A0A0D9RJT5 (Nudix hydrolase domain-containing protein), Chlorocebus sabaeus

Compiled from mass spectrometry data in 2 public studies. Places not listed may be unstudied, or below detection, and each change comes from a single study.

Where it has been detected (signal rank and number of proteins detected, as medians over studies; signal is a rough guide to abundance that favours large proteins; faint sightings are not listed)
• Vero E6 cells (Chlorocebus sabaeus with Severe acute respiratory syndrome coronavirus 2) | rank 2300 of 6100 (1 study)
• Vero E6 cells | rank 2700 of 6100 (1 study)
• COS-7 cells | rank 3200 of 7900 (1 study)